DNA replication licensing factor MCM4 (MCM4) in Arabidopsis thaliana

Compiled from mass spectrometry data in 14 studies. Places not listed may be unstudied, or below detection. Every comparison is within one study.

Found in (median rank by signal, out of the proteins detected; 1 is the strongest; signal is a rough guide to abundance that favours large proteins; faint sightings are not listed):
cultured cells — #980 of 3500 (3 studies, 360 to 1200)
cell suspension culture — #1400 of 4800 (1 study)
mature pollen — #1800 of 3700 (1 study)
root — #2900 of 7100 (4 studies, 1000 to 4400)
seedling — #3000 of 5100 (2 studies, 2700 to 3300)

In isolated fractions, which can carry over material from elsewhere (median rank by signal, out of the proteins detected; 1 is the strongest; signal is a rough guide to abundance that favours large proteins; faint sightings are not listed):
cell suspension culture, soluble fraction — #1400 of 6000 (1 study)

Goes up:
seeds of Arabidopsis thaliana accession Col-0 | imbibed (48 h) vs after-ripened seeds, monosomal fraction | 4.7-fold (n=3)

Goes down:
Arabidopsis thaliana plants | carbon starvation vs control with carbon, in atg5 knockout | 14-fold (n=4)
Arabidopsis thaliana plants | carbon starvation vs control with carbon, in atg8 nine-gene mutant | 3.8-fold (n=4)

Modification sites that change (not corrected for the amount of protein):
S43 phosphorylation (Q0WVF5): Arabidopsis thaliana suspension cell cultures | phosphite vs phosphate-starved | 3-fold higher (n=3)
T45 phosphorylation (Q0WVF5): Arabidopsis thaliana suspension cell cultures | phosphate vs phosphate-starved | 3.5-fold higher (n=4)